Title: gig Gigas, isoform B in Drosophila melanogaster

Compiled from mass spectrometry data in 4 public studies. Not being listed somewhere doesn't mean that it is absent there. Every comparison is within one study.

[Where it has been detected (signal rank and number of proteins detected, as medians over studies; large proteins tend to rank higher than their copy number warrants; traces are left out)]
* S2R+ cells; no. 1700 of 4200 (1 study)
* prepupa; no. 2300 of 6900 (1 study)
* larva; no. 3000 of 5000 (1 study)
* testis; no. 4000 of 5700 (1 study)

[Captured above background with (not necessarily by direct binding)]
* anti-GFP pull-downs from Drosophila S2 cells vs anti-GFP pull-downs from Drosophila S2 cells expressing GFP; detour:GFP pull-down vs GFP alone: quantified only in detour:GFP (n=3)